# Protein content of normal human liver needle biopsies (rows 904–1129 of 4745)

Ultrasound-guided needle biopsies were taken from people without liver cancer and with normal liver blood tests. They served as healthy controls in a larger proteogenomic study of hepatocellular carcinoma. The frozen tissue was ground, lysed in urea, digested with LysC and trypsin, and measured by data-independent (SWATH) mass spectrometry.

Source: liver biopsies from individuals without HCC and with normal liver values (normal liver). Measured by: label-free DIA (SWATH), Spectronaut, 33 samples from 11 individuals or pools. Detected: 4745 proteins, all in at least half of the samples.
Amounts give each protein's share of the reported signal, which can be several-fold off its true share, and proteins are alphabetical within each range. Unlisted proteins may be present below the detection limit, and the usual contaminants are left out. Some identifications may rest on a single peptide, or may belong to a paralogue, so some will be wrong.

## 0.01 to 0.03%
symbol	name
A2VCL2	
ACSM3	Acyl-coenzyme A synthetase ACSM3, mitochondrial
ACTR2	Actin-related protein 2
ADPRHL1	Inactive ADP-ribosyltransferase ARH2
ADRM1	Proteasomal ubiquitin receptor ADRM1
AIMP1	Aminoacyl tRNA synthase complex-interacting multifunctional protein 1
ALDOC	Fructose-bisphosphate aldolase C
ANPEP	Aminopeptidase N
ANXA7	Annexin A7
AP2B1	AP-2 complex subunit beta
AP2M1	AP-2 complex subunit mu
AP2S1	AP-2 complex subunit sigma
APEX1	DNA repair nuclease/redox regulator APEX1
APOB	Apolipoprotein B-100
ARL6IP1	ADP-ribosylation factor-like protein 6-interacting protein 1
ARPC1A	Actin-related protein 2/3 complex subunit 1A
ARPC1B	Actin-related protein 2/3 complex subunit 1B
ARPC2	Actin-related protein 2/3 complex subunit 2
ATP1B1	Sodium/potassium-transporting ATPase subunit beta-1
BASP1	Brain acid soluble protein 1
BBOX1	Gamma-butyrobetaine dioxygenase
BSG	Basigin
C1QBP	Complement component 1 Q subcomponent-binding protein, mitochondrial
CAVIN1	Caveolae-associated protein 1
CCDC60	Coiled-coil domain-containing protein 60
CCT7	T-complex protein 1 subunit eta
CFAP53	Cilia- and flagella-associated protein 53
CLTA	Clathrin light chain A
CLU	Clusterin
CLYBL	Citramalyl-CoA lyase, mitochondrial
CNPY2	Protein canopy homolog 2
COPA	Coatomer subunit alpha
COPB2	Coatomer subunit beta'
COPG1	Coatomer subunit gamma-1
CORO1B	Coronin-1B
COX7B	Cytochrome c oxidase subunit 7B, mitochondrial
CP	Ceruloplasmin
CRAT	Carnitine O-acetyltransferase
CSRP1	Cysteine and glycine-rich protein 1
CYP4F3	Cytochrome P450 4F3
DECR2	Peroxisomal 2,4-dienoyl-CoA reductase [(3E)-enoyl-CoA-producing]
DNAJA2	DnaJ homolog subfamily A member 2
DPYSL2	Dihydropyrimidinase-related protein 2
EIF2AK4	eIF-2-alpha kinase GCN2
EIF2S1	Eukaryotic translation initiation factor 2 subunit 1
EML4	Echinoderm microtubule-associated protein-like 4
ERGIC1	Endoplasmic reticulum-Golgi intermediate compartment protein 1
ERLIN1	Erlin-1
ERLIN2	Erlin-2
EWSR1	RNA-binding protein EWS
FECH	Ferrochelatase, mitochondrial
FLNA	Filamin-A
FSCN1	Fascin
FXYD1	Phospholemman
GALE	UDP-glucose 4-epimerase
GFUS	GDP-L-fucose synthase
GNB2	Guanine nucleotide-binding protein G(I)/G(S)/G(T) subunit beta-2
GPATCH11	G patch domain-containing protein 11
GPX1	Glutathione peroxidase 1
GSS	Glutathione synthetase
H2AC1	Histone H2A type 1-A
HMGN1	Non-histone chromosomal protein HMG-14
HSD17B2	17-beta-hydroxysteroid dehydrogenase type 2
HSP90AB2P	Putative heat shock protein HSP 90-beta 2
IGHG4	Immunoglobulin heavy constant gamma 4
IGHV1-2	Immunoglobulin heavy variable 1-2
IMMT	MICOS complex subunit MIC60
ISOC2	Isochorismatase domain-containing protein 2
LONP1	Lon protease homolog, mitochondrial
LPCAT4	Lysophospholipid acyltransferase LPCAT4
LRPPRC	Leucine-rich PPR motif-containing protein, mitochondrial
LYPLA1	Acyl-protein thioesterase 1
MACF1	Microtubule-actin cross-linking factor 1, isoforms 1/2/3/4/5
MTUS1	Microtubule-associated tumor suppressor 1
MYDGF	Myeloid-derived growth factor
MYH14	Myosin-14
NAPA	Alpha-soluble NSF attachment protein
NDUFA2	NADH dehydrogenase [ubiquinone] 1 alpha subcomplex subunit 2
NDUFB10	NADH dehydrogenase [ubiquinone] 1 beta subcomplex subunit 10
NDUFB6	NADH dehydrogenase [ubiquinone] 1 beta subcomplex subunit 6
NDUFC2	NADH dehydrogenase [ubiquinone] 1 subunit C2
NEDD8	Ubiquitin-like protein NEDD8
NIT1	Deaminated glutathione amidase
NSDHL	Sterol-4-alpha-carboxylate 3-dehydrogenase, decarboxylating
OAS2	2'-5'-oligoadenylate synthase 2
OAT	Ornithine aminotransferase, mitochondrial
OGDHL	2-oxoglutarate dehydrogenase-like, mitochondrial
ORM1	Alpha-1-acid glycoprotein 1
PAFAH1B2	Platelet-activating factor acetylhydrolase IB subunit alpha2
PAICS	Bifunctional phosphoribosylaminoimidazole carboxylase/phosphoribosylaminoimidazole succinocarboxamide synthetase
PCNT	Pericentrin
PCSK9	Proprotein convertase subtilisin/kexin type 9
PDCD6IP	Programmed cell death 6-interacting protein
PDHA1	Pyruvate dehydrogenase E1 component subunit alpha, somatic form, mitochondrial
PDHB	Pyruvate dehydrogenase E1 component subunit beta, mitochondrial
PDLIM1	PDZ and LIM domain protein 1
PDLIM5	PDZ and LIM domain protein 5
PEPD	Xaa-Pro dipeptidase
PFKM	ATP-dependent 6-phosphofructokinase, muscle type
PIPOX	Peroxisomal sarcosine oxidase
PNPO	Pyridoxine-5'-phosphate oxidase
PRKACA	cAMP-dependent protein kinase catalytic subunit alpha
PRKAR1A	cAMP-dependent protein kinase type I-alpha regulatory subunit
PRPS1	Ribose-phosphate pyrophosphokinase 1
PSMB4	Proteasome subunit beta type-4
PSMB7	Proteasome subunit beta type-7
PSMB8	Proteasome subunit beta type-8
PTPRK	Receptor-type tyrosine-protein phosphatase kappa
PWP1	Periodic tryptophan protein 1 homolog
RAB10	Ras-related protein Rab-10
RAB14	Ras-related protein Rab-14
RBKS	Ribokinase
RCN1	Reticulocalbin-1
RDH11	Retinol dehydrogenase 11
RNPEP	Aminopeptidase B
RPL21	Large ribosomal subunit protein eL21
RPL24	Large ribosomal subunit protein eL24
RPL9	Large ribosomal subunit protein uL6
RPS29	Small ribosomal subunit protein uS14
S100A11	Protein S100-A11
S100A9	Protein S100-A9
SARS1	Serine--tRNA ligase, cytoplasmic
SEC23A	Protein transport protein Sec23A
SEC31A	Protein transport protein Sec31A
SEC61A1	Protein transport protein Sec61 subunit alpha isoform 1
SEPTIN7	Septin-7
SLC25A15	Mitochondrial ornithine transporter 1
SLCO1B1	Solute carrier organic anion transporter family member 1B1
SP140L	Nuclear body protein SP140-like protein
SPR	Sepiapterin reductase
SPTBN2	Spectrin beta chain, non-erythrocytic 2
SQOR	Sulfide:quinone oxidoreductase, mitochondrial
SRSF2	Serine/arginine-rich splicing factor 2
ST13	Hsc70-interacting protein
STOML2	Stomatin-like protein 2, mitochondrial
SUB1	Activated RNA polymerase II transcriptional coactivator p15
SURF4	Surfeit locus protein 4
SYNCRIP	Heterogeneous nuclear ribonucleoprotein Q
TAGLN2	Transgelin-2
TBC1D15	TBC1 domain family member 15
TMCO1	Calcium load-activated calcium channel
TMED9	Transmembrane emp24 domain-containing protein 9
TMEM205	Transmembrane protein 205
TMEM245	Transmembrane protein 245
TPT1	Translationally-controlled tumor protein
TUBB3	Tubulin beta-3 chain
UGT1A6	UDP-glucuronosyltransferase 1A6
UPF2	Regulator of nonsense transcripts 2
USO1	General vesicular transport factor p115
VAT1	Synaptic vesicle membrane protein VAT-1 homolog
VTA1	Vacuolar protein sorting-associated protein VTA1 homolog
XDH	Xanthine dehydrogenase/oxidase
XRCC6	X-ray repair cross-complementing protein 6
YWHAH	14-3-3 protein eta
ZC3H6	Zinc finger CCCH domain-containing protein 6
ZMIZ1	Zinc finger MIZ domain-containing protein 1

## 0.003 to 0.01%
gene	protein_name
A1BG	Alpha-1B-glycoprotein
ABCB6	ATP-binding cassette sub-family B member 6
AIG1	Androgen-induced gene 1 protein
AMT	Aminomethyltransferase, mitochondrial
AOC3	Amine oxidase [copper-containing] 3
ARPC4	Actin-related protein 2/3 complex subunit 4
ATOX1	Copper transport protein ATOX1
CAPN1	Calpain-1 catalytic subunit
CAPNS1	Calpain small subunit 1
CCT5	T-complex protein 1 subunit epsilon
CNTRL	Centriolin
COA6	Cytochrome c oxidase assembly factor 6 homolog
COTL1	Coactosin-like protein
CPT1A	Carnitine O-palmitoyltransferase 1, liver isoform
CROCC	Rootletin
CYP7A1	Cytochrome P450 7A1
DBT	Lipoamide acyltransferase component of branched-chain alpha-keto acid dehydrogenase complex, mitochondrial
DCN	Decorin
DNAJB11	DnaJ homolog subfamily B member 11
DNPH1	5-hydroxymethyl-dUMP N-hydrolase
EHD3	EH domain-containing protein 3
EIF4B	Eukaryotic translation initiation factor 4B
EXOC3	Exocyst complex component 3
EZR	Ezrin
GGT5	Glutathione hydrolase 5 proenzyme
GMPPB	Mannose-1-phosphate guanylyltransferase catalytic subunit beta
GTPBP3	5-taurinomethyluridine-[tRNA] synthase subunit GTPB3, mitochondrial
HSD17B11	Estradiol 17-beta-dehydrogenase 11
HSD17B12	Very-long-chain 3-oxoacyl-CoA reductase
HSP90AB4P	Putative heat shock protein HSP 90-beta 4
HYOU1	Hypoxia up-regulated protein 1
IDH3A	Isocitrate dehydrogenase [NAD] subunit alpha, mitochondrial
IGKV3-11	Immunoglobulin kappa variable 3-11
ITGB1	Integrin beta-1
ITIH2	Inter-alpha-trypsin inhibitor heavy chain H2
LACTB	Serine beta-lactamase-like protein LACTB, mitochondrial
LYPLAL1	Lysophospholipase-like protein 1
MAT2B	Methionine adenosyltransferase 2 subunit beta
MESD	LRP chaperone MESD
MPDU1	Mannose-P-dolichol utilization defect 1 protein
NACA	Nascent polypeptide-associated complex subunit alpha, muscle-specific form
NDUFA10	NADH dehydrogenase [ubiquinone] 1 alpha subcomplex subunit 10, mitochondrial
NDUFA5	NADH dehydrogenase [ubiquinone] 1 alpha subcomplex subunit 5
NDUFB2	NADH dehydrogenase [ubiquinone] 1 beta subcomplex subunit 2, mitochondrial
NDUFS3	NADH dehydrogenase [ubiquinone] iron-sulfur protein 3, mitochondrial
NIPSNAP2	Protein NipSnap homolog 2
NME1	Nucleoside diphosphate kinase A
NPC2	NPC intracellular cholesterol transporter 2
NSUN7	Putative methyltransferase NSUN7
OTUD7A	OTU domain-containing protein 7A
PCMT1	Protein-L-isoaspartate(D-aspartate) O-methyltransferase
PDLIM2	PDZ and LIM domain protein 2
PSMB3	Proteasome subunit beta type-3
PSMB5	Proteasome subunit beta type-5
PSMC1	26S proteasome regulatory subunit 4
PSMC2	26S proteasome regulatory subunit 7
RPL26	Large ribosomal subunit protein uL24
S100A4	Protein S100-A4
SAT2	Thialysine N-epsilon-acetyltransferase
SEPHS2	Selenide, water dikinase 2
SET	Protein SET
SHROOM3	Protein Shroom3
SLC25A18	Mitochondrial glutamate carrier 2
SNX3	Sorting nexin-3
SPCS3	Signal peptidase complex subunit 3
STAMBPL1	AMSH-like protease
TECR	Very-long-chain enoyl-CoA reductase
TSTD1	Thiosulfate:glutathione sulfurtransferase
UBE2D3	Ubiquitin-conjugating enzyme E2 D3
YBX1	Y-box-binding protein 1